== FTN_0133 (Ribonuclease II family protein), Francisella tularensis ==

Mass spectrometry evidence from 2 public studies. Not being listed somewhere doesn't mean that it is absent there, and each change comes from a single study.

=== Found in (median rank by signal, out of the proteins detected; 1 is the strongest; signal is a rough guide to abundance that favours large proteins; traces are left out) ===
- cultured cells	no. 860 of 1300 (1 study)

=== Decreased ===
- membrane-enriched fraction of Francisella tularensis subsp. novicida U112 cultures | lpxD1 null mutant vs wild type, both at 18 °C | 2.5-fold (n=3)
- membrane-enriched fraction of Francisella tularensis subsp. novicida U112 cultures | lpxD1 null mutant vs wild type, both at 21 °C | 2.7-fold (n=3)